**NME2, Nucleoside diphosphate kinase in Cavia porcellus**

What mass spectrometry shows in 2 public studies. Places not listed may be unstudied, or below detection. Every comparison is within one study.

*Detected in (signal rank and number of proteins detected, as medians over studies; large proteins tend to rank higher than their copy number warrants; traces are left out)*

cochlea	no. 210 of 1300 (1 study)
sclera	no. 740 of 6100 (1 study)
choroid	no. 800 of 6700 (1 study)
retina	no. 800 of 6600 (1 study)

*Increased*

retina of postnatal day 14 guinea pigs | albino vs pigmented guinea pigs, both hyperopic | 1.4-fold